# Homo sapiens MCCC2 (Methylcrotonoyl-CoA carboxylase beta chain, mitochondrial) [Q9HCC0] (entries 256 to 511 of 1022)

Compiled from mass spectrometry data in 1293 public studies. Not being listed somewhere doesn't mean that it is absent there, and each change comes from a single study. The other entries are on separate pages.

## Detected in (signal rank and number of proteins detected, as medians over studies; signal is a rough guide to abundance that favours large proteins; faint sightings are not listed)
* cerebral cortex; #1300 of 5500 (5 studies, 1000 to 2000)
* DKFZ-BT66 cells; #1300 of 5700 (1 study)
* honeycomb cyst airway; #1000 of 3500 (1 study)
* KG-1 cells; #1300 of 6000 (1 study)
* embryonic stem cells; #1400 of 7100 (6 studies, 920 to 1800)
* Kasumi-1 cells; #1200 of 4500 (3 studies, 1100 to 1300)
* transplanted colon organoids; #1200 of 4700 (1 study)
* T-REx-293 cells; #1500 of 7100 (2 studies, 1300 to 1600)
* SIG-M5 cells; #1300 of 5800 (1 study)
* glioblastoma cells; #1400 of 6400 (5 studies, 870 to 1900)
* cortical organoids; #1200 of 4900 (4 studies, 1000 to 2200)
* EBC-1 cells; #1500 of 7100 (1 study)
* pancreatic tumor epithelium; #980 of 3200 (1 study)
* SU-DIPGXIII cells; #890 of 2600 (1 study)
* H1299 cells; #1500 of 7300 (3 studies, 1200 to 2000)
* SK-N-SH cells (Homo sapiens with Severe acute respiratory syndrome coronavirus 2); #1200 of 4600 (1 study)
* medulla oblongata; #940 of 2900 (1 study)
* NALM-6 cells; #1600 of 8100 (1 study)
* AMO-1 cells; #1100 of 3900 (2 studies, 800 to 1400)
* NCI-H660 cells; #1700 of 9500 (1 study)
* QH cells; #1000 of 3500 (1 study)
* giant cell tumor of bone cells; #1500 of 7000 (1 study)
* skeletal muscle myotubes; #1000 of 3400 (2 studies, 590 to 1500)
* prostate cancer organoids; #1500 of 7100 (1 study)
* MDA-MB-468 cells; #1300 of 5600 (5 studies, 1200 to 2200)
* organotypic epidermis; #1400 of 6700 (1 study)
* SUIT-2 cells; #850 of 2300 (2 studies, 770 to 940)
* nasal mucosa; #1100 of 4000 (1 study)
* Ewing sarcoma xenograft tumors (Homo sapiens with Mus musculus); #1300 of 5600 (1 study)
* patient-derived glioblastoma cells; #1100 of 4100 (1 study)
* skin organoid epidermis; #1500 of 7100 (1 study)
* CA1 region of hippocampus; #1300 of 5300 (1 study)
* iPSC-derived cardioids; #1200 of 4600 (1 study)
* iPSC-derived macrophages; #1200 of 4500 (4 studies, 1200 to 1400)
* H4 cells; #1300 of 5100 (1 study)
* SK-N-BE(2) cells; #1500 of 6600 (2 studies, 1300 to 1600)
* SNU-423 cells; #1500 of 6600 (1 study)
* cerebellum; #1100 of 3700 (5 studies, 800 to 1700)
* exocrine pancreas parenchyma; #900 of 2500 (1 study)
* SK-N-SH cells (Homo sapiens with West Nile virus); #1000 of 3200 (1 study)
* HEK293 cells; #1400 of 5900 (47 studies, middle half 1200 to 1600)
* KBM-7 cells; #1600 of 7500 (1 study)
* premotor cortex; #1100 of 3700 (1 study)
* thoracic aorta; #1500 of 6800 (1 study)
* SF188 cells; #970 of 2800 (1 study)
* A549-ACE2 cells; #1400 of 5700 (3 studies, 1100 to 2000)
* PLB-985 cells; #1400 of 5900 (1 study)
* A549-ACE2 cells (Homo sapiens with Severe acute respiratory syndrome coronavirus 2); #1400 of 5700 (3 studies, 1200 to 2100)
* SiHa cells (Homo sapiens with Human papillomavirus type 16); #1200 of 3900 (1 study)
* SK-N-SH cells (Homo sapiens with Japanese encephalitis virus); #1000 of 3200 (1 study)
* UMRC-2 cells; #910 of 2400 (1 study)
* HEK293A cells; #1200 of 4400 (1 study)
* THP-1 cells (Homo sapiens with Semliki Forest virus); #1300 of 4900 (1 study)
* SEM cells; #1700 of 8100 (1 study)
* A549 cells (Homo sapiens with Influenza B virus); #1400 of 5300 (1 study)
* A549 cells (Homo sapiens with Severe acute respiratory syndrome coronavirus 2); #1200 of 4100 (4 studies, 1000 to 1900)
* MCF10A cells; #1300 of 4500 (10 studies, middle half 1000 to 1500)
* HaCaT cells (Homo sapiens with Human alphaherpesvirus 1); #1400 of 5800 (1 study)
* iPSC-derived midbrain progenitor cells; #1500 of 6700 (1 study)
* cholangiocytes; #1600 of 7500 (1 study)
* OCI-Ly1 cells; #1700 of 7900 (1 study)
* colon; #1200 of 4400 (7 studies, 920 to 1700)
* HEK293T cells; #1400 of 5200 (46 studies, middle half 970 to 1800)
* ML-2 cells; #1400 of 5800 (1 study)
* QBI-293 cells; #1600 of 7000 (1 study)
* peripheral blood mononuclear cells; #1500 of 6100 (4 studies, 540 to 2800)
* frontal cortex; #1200 of 3900 (4 studies, 1000 to 1800)
* EOL-1 cells; #1500 of 5900 (1 study)
* stem cell-derived cardiomyocyte aggregates; #1200 of 4000 (1 study)
* KG-1a cells; #1500 of 6000 (1 study)
* induced pluripotent stem cells; #1600 of 7200 (19 studies, middle half 1300 to 1800)
* SH-SY5Y cells; #1700 of 7300 (14 studies, middle half 1500 to 1800)
* CD4+ CAR-T cells; #1400 of 5100 (1 study)
* synovial membrane; #1600 of 7000 (1 study)
* MDA-MB-435 cells; #880 of 2000 (1 study)
* iPS cells; #1200 of 3800 (4 studies, 1100 to 2700)
* T2 cells; #1300 of 4700 (1 study)
* white matter; #1200 of 3600 (3 studies, 740 to 1500)
* RD cells; #1700 of 7700 (2 studies, 900 to 2600)
* bone marrow leukemic blasts; #920 of 2200 (1 study)
* HEK293T cells (Homo sapiens with Severe acute respiratory syndrome coronavirus 2); #1400 of 5200 (1 study)
* differentiated neurons; #1100 of 3200 (1 study)
* naive T cells; #1500 of 5400 (1 study)
* MV4-11 cells; #1600 of 6300 (6 studies, 930 to 2200)
* OVCAR-8 cells; #1500 of 6000 (3 studies, 1200 to 2300)
* A431 cells; #1300 of 4400 (3 studies, 1200 to 1700)
* CD4+CCR6+ T cells; #1400 of 5000 (1 study)
* pericytes; #1600 of 6500 (1 study)
* iPSC-derived astrocytes (Homo sapiens with JC polyomavirus); #1700 of 7600 (1 study)
* H9 embryonic stem cells; #1400 of 4600 (1 study)
* brown adipocytes; #1100 of 3100 (1 study)
* GAMG cells; #1700 of 7000 (2 studies, 1600 to 1800)
* iPSC-derived neuronal cells; #1800 of 7600 (1 study)
* iPSC-derived myoblasts; #1500 of 5700 (1 study)
* hepatocyte-like cells; #1200 of 3300 (1 study)
* cancer-associated fibroblasts; #1700 of 6700 (2 studies, 1400 to 2000)
* SaOS-2 cells; #1700 of 7000 (1 study)
* cerebral organoids; #1600 of 6100 (7 studies, 900 to 2500)
* substantia nigra; #1400 of 5000 (2 studies)
* SW1990 cells; #1700 of 7000 (1 study)
* ACHN cells; #1200 of 3400 (1 study)
* CD8+ CAR-T cells; #1600 of 6400 (1 study)
* memory T cells; #1500 of 5500 (1 study)
* A673 cells; #1600 of 6300 (1 study)
* SCaBER cells; #1500 of 5400 (1 study)
* THP-1 cells; #1400 of 4400 (17 studies, middle half 1100 to 1500)
* 3D bone model; #1200 of 3300 (1 study)
* MDA-MB-231-LM2 cells; #1500 of 5600 (1 study)
* urinary bladder; #1100 of 3100 (2 studies, 970 to 1300)
* SKM-1 cells; #1600 of 6000 (1 study)
* MEL202 R625G-DEG cells; #1800 of 7900 (1 study)
* renal proximal tubular epithelial cells; #1800 of 7500 (1 study)
* luminal progenitor cells; #1600 of 5800 (1 study)
* LX-2 cells; #1800 of 7300 (2 studies, 1600 to 1900)
* air-liquid interface bronchial epithelial cultures (Homo sapiens with Rhinovirus C); #910 of 1900 (1 study)
* diffuse intrinsic pontine glioma cells; #1100 of 2600 (1 study)
* astrocytes (Homo sapiens with Human immunodeficiency virus 1 with Severe acute respiratory syndrome coronavirus 2); #1600 of 5600 (1 study)
* placenta barrier model; #1800 of 7000 (1 study)
* SK-N-BE(2) cells (Homo sapiens with Human alphaherpesvirus 3); #1600 of 5600 (1 study)
* A2780 cells; #1600 of 6100 (4 studies, 640 to 3200)
* K562 cells; #1600 of 6100 (21 studies, middle half 1400 to 2200)
* fibroblasts (Homo sapiens with Human betaherpesvirus 5); #1700 of 6900 (1 study)
* HPAF-II cells; #1100 of 2700 (3 studies, 930 to 1800)
* astrocytes (Homo sapiens with Severe acute respiratory syndrome coronavirus 2); #1600 of 5600 (1 study)
* epidermis; #1000 of 2400 (2 studies, 1000 to 1100)
* induced hepatocytes; #1600 of 5900 (1 study)
* UT-7 cells; #1600 of 5900 (1 study)
* olfactory bulb; #1200 of 3000 (2 studies, 880 to 1400)
* lung tumor; #1500 of 4700 (5 studies, 580 to 2000)
* PEER cells; #1200 of 3400 (1 study)
* THP-1 macrophages; #1500 of 4900 (7 studies, 860 to 1900)
* rectal cancer; #1300 of 4000 (1 study)
* DLD-1 cells; #1300 of 3800 (9 studies, middle half 1100 to 1800)
* SCC13 cells; #1400 of 4400 (1 study)
* brainstem organoids; #1200 of 3000 (1 study)
* A375 cells; #1600 of 6000 (13 studies, middle half 1500 to 1800)
* LM3 cells; #1600 of 5300 (1 study)
* Ishikawa cells; #1600 of 5400 (2 studies, 1300 to 1900)
* iPSC-derived cardiomyocyte differentiation culture; #1400 of 4400 (1 study)
* amniotic fluid cells; #1100 of 2700 (1 study)
* HT-29 cells; #1800 of 7100 (6 studies, 570 to 4000)
* 143B cells; #1500 of 4500 (1 study)
* renal proximal tubular epithelial cells (Homo sapiens with BK polyomavirus); #1900 of 7500 (1 study)
* MOLT-16 cells; #1300 of 3400 (1 study)
* DAOY cells; #1700 of 5900 (2 studies, 1200 to 2200)
* OPM-2 cells; #2000 of 8100 (1 study)
* bronchial epithelial cells; #1500 of 4600 (2 studies, 1000 to 1900)
* lung; #1600 of 5300 (6 studies, 920 to 2200)
* U-87 MG cells; #1900 of 7400 (3 studies, 1200 to 2500)
* MO3.13 cells; #1000 of 2200 (2 studies, 660 to 1400)
* MCF7-TR cells; #780 of 1300 (1 study)
* BPH1 cells; #870 of 1600 (1 study)
* HFFF-TERT fibroblasts (Homo sapiens with Human betaherpesvirus 5); #1800 of 7000 (2 studies, 1600 to 2100)
* NB4 cells; #1500 of 4900 (2 studies, 1200 to 1900)
* LOUCY cells; #1300 of 3600 (1 study)
* monocytes (Homo sapiens with Zika virus); #1200 of 2800 (1 study)
* Merkel cell carcinoma xenograft tumor (Homo sapiens with Mus musculus); #2300 of 11000 (1 study)
* Hs 766T cells; #1100 of 2400 (2 studies, 860 to 1300)
* entorhinal cortex; #1500 of 4800 (1 study)
* pancreatic stroma; #990 of 2000 (1 study)
* HPDE cells; #1100 of 2500 (1 study)
* HBEC3-KT cells; #1500 of 4600 (1 study)
* 1BR3-hTERT cells; #1900 of 7400 (1 study)
* WaGa cells (Homo sapiens with Merkel cell polyomavirus); #1400 of 4200 (1 study)
* MDA-MB-231 cells; #1500 of 4500 (31 studies, middle half 1200 to 1800)
* LUHMES cells; #1500 of 4700 (2 studies, 1500 to 1600)
* stem cell-derived islets; #1500 of 4700 (1 study)
* subcutaneous adipose tissue; #1400 of 3900 (3 studies, 1300 to 2500)
* HSMM-C3 cells; #1400 of 4100 (1 study)
* perirhinal cortex; #1600 of 4900 (1 study)
* kidney tubular epithelial cells; #2200 of 9200 (1 study)
* esophagus; #1300 of 3400 (5 studies, 590 to 2000)
* NCH82 cells; #1100 of 2600 (1 study)
* ABC-1 cells; #1300 of 3300 (1 study)
* lung adenocarcinoma cells; #1900 of 7100 (2 studies, 1700 to 2100)
* pancreatic stellate cells; #1500 of 4200 (1 study)
* SK-MEL-2 cells; #1800 of 6600 (1 study)
* HL-60 cells; #1700 of 5700 (3 studies, 1500 to 1900)
* H292 cells; #940 of 1700 (1 study)
* NBL-S cells; #1400 of 3900 (1 study)
* CuFi-5 cells; #1400 of 3700 (1 study)
* ileum; #1400 of 3500 (1 study)
* skeletal muscle fibers; #1100 of 2300 (4 studies, 1000 to 1400)
* monocytes; #1300 of 3400 (2 studies, 960 to 1700)
* RPE1 cells; #1500 of 4200 (2 studies, 1300 to 1700)
* gastric tumor tissue; #890 of 1500 (1 study)
* HMC3 cells; #2100 of 8100 (2 studies, 2000 to 2100)
* BT40 cells; #1600 of 4600 (1 study)
* ventricular zone; #1200 of 2600 (1 study)
* hepatic stellate cells; #1900 of 6400 (1 study)
* C1R cells; #1100 of 2200 (1 study)
* JeKo-1 cells; #1700 of 5500 (1 study)
* adipose tissue mast cells; #1300 of 3000 (1 study)
* high-grade glioma; #1400 of 3500 (2 studies, 1200 to 1600)
* KCNR cells; #2200 of 8700 (1 study)
* HaCaT cells; #1500 of 3900 (7 studies, 1100 to 2300)
* SGBS preadipocytes; #1200 of 2600 (1 study)
* OCI-AML5 cells; #1800 of 5900 (1 study)
* cultured adipocytes; #1800 of 6000 (1 study)
* OVSAHO cells; #1700 of 5000 (1 study)
* iPSC-derived retinal pigment epithelium; #2100 of 7600 (1 study)
* IGROV1 cells; #1700 of 5200 (1 study)
* skeletal muscle; #1200 of 2400 (11 studies, middle half 1100 to 1500)
* motor cortex; #1300 of 3000 (1 study)
* C-28/I2 cells; #1500 of 3800 (1 study)
* OKF6/TERT1 cells; #1500 of 4100 (1 study)
* HPNE cells; #1700 of 4900 (1 study)
* NCI-H23 cells; #1900 of 6100 (2 studies, 1500 to 2200)
* monocyte-derived macrophages; #1800 of 5700 (6 studies, 1300 to 2400)
* CCRF-CEM cells; #1500 of 3600 (1 study)
* iPSC-derived cortical neurons; #1800 of 5500 (2 studies, 1700 to 1900)
* skull; #1700 of 5100 (1 study)
* KURAMOCHI cells; #1700 of 5100 (1 study)
* adipocytes; #1500 of 3700 (2 studies, 200 to 2800)
* pericytes (Homo sapiens with Severe acute respiratory syndrome coronavirus 2); #2000 of 6500 (1 study)
* mesangial cells; #2000 of 6800 (1 study)
* A-498 cells; #1800 of 5300 (2 studies, 1600 to 2000)
* HEL92.1.7 cells; #1900 of 5800 (1 study)
* A431/CCKBR cells; #1500 of 3500 (1 study)
* T-ALL cells; #2100 of 7500 (1 study)
* SKOV3-IP1 cells; #2000 of 6300 (1 study)
* HPAC cells; #1200 of 2400 (3 studies, 990 to 1300)
* Flp-In 293 cells; #2200 of 7700 (1 study)
* pelvis bone marrow; #1800 of 5500 (1 study)
* pancreatic ductal adenocarcinoma xenograft (Homo sapiens with Mus musculus); #1300 of 2800 (1 study)
* pericytes (Homo sapiens with Human immunodeficiency virus 1 with Severe acute respiratory syndrome coronavirus 2); #2000 of 6500 (1 study)
* SCC-25 cells; #1400 of 3300 (1 study)
* kidney organoids; #1600 of 4200 (1 study)
* Ramos cells; #1700 of 4500 (5 studies, 810 to 1800)
* KARPAS-45 cells; #1500 of 3400 (1 study)
* MAST109 cells; #2400 of 8700 (1 study)
* HPB-ALL cells; #1400 of 3200 (1 study)
* MKL-1 cells (Homo sapiens with Merkel cell polyomavirus); #1600 of 3900 (1 study)
* OV81.2 cells; #2200 of 7200 (1 study)
* Huh7 xenograft tumor (Homo sapiens with Mus musculus); #1700 of 4400 (1 study)
* vertebra bone marrow; #1900 of 5400 (1 study)
* WM-266-4 cells; #1300 of 2500 (1 study)
* urothelial cells; #2200 of 7500 (1 study)
* MFM223 and MDA-MB-231 cells; #2100 of 6900 (1 study)
* temporal lobe; #1600 of 3800 (1 study)
* vertebra; #1900 of 5700 (1 study)
* colorectal adenoma; #1800 of 5200 (2 studies, 1700 to 2000)
* epidermal keratinocytes; #1500 of 3400 (2 studies, 1300 to 1700)
* placental villi; #1500 of 3200 (1 study)
* RMG-1 cells; #1300 of 2500 (1 study)
* macrophages; #1600 of 3600 (2 studies, 880 to 2200)
* SQ20B cells; #1500 of 3200 (1 study)
* RS4;11 cells; #2000 of 5800 (1 study)
* osteoblasts; #2200 of 7100 (1 study)
* A375R cells; #1900 of 5600 (1 study)
* endothelial colony forming cells; #2400 of 8300 (1 study)
* soleus muscle; #1800 of 4700 (2 studies, 1100 to 2400)
* A549-ACE2 cells (Homo sapiens with Severe acute respiratory syndrome-related coronavirus); #2000 of 5700 (1 study)
* occipital cortex; #1600 of 3800 (1 study)
* Mast97 cells; #2400 of 8700 (1 study)
* CFPAC-1 cells; #1200 of 2200 (2 studies, 1100 to 1300)